Title: LOC123410078 Eukaryotic translation initiation factor 4C in Hordeum vulgare [F2CZL7]

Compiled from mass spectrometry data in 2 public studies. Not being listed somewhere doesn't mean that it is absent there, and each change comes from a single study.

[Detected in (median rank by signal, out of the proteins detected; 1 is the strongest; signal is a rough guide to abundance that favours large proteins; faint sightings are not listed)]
root	no. 530 of 1900 (1 study)
shoot	no. 570 of 1800 (1 study)
root tip	no. 1800 of 3900 (1 study)